Phospholipid scramblase (PLSCR) in Plasmodium berghei [A0A509AGE2]

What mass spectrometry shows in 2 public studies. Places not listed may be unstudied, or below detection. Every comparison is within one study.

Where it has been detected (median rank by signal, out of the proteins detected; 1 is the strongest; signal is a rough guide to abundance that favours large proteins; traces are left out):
schizonts  no. 310 of 1800 (1 study)
salivary gland (Anopheles gambiae with Plasmodium berghei)  no. 1300 of 3000 (1 study)

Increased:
Plasmodium berghei infection vs uninfected — salivary glands of adult female Anopheles gambiae mosquitoes — quantified only in P. berghei infected (n=3)